**PCBD1 (4a-hydroxytetrahydrobiopterin dehydratase) in Callithrix jacchus [A0A2R8PKG2]**

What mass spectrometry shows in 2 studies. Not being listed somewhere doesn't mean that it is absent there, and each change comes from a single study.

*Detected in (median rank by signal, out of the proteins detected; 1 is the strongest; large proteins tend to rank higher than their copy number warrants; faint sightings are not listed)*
  testicular peritubular cells | no. 1100 of 2200 (1 study)
  testis | no. 1600 of 2500 (1 study)

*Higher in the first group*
  bleomycin (25 µg/ml, 24 h, analysed after 10 days) vs DMSO vehicle — immortalized marmoset testicular peritubular cells (iMKTPC) in culture — 2-fold (n=4)